Serum metabolites in mice 24 hours after a single low dose of carbon tetrachloride

Mice received olive oil intraperitoneally three times a week for almost four weeks. At the twelfth injection they got 1% carbon tetrachloride (CCl4) in olive oil (10 mL/kg) instead, and serum was taken 24 hours later. Controls received olive oil at every injection. CCl4 is activated by liver cytochrome P450 to a radical that causes acute death of hepatocytes around the central veins.

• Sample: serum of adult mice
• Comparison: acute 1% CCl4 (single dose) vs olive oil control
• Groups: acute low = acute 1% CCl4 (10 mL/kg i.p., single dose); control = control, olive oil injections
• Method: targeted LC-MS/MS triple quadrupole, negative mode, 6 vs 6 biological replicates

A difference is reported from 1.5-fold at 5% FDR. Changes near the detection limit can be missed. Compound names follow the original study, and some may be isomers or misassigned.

Of 23 compounds compared, 5 were higher and none lower in “acute low” than in “control”.

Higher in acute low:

| Compound | Fold | Same direction in | q |
| --- | --- | --- | --- |
| Taurochenodeoxycholic acid | 8.6x | 6/6 | 2e-05 |
| Taurodeoxycholic acid | 8.6x | 6/6 | 2e-05 |
| Deoxycholic acid | 2.6x | 6/6 | 0.03 |
| Allantoin | 2.5x | 6/6 | 0.0002 |
| 2-Oxoglutaric acid | 1.8x | 6/6 | 0.02 |

Taurine-conjugated bile acids rise most, as expected when injured hepatocytes take up less bile acid from the blood. Allantoin, which mice make from uric acid during purine breakdown, also increases. Taurochenodeoxycholic and taurodeoxycholic acid are isomers with identical values here and may be a single unresolved signal.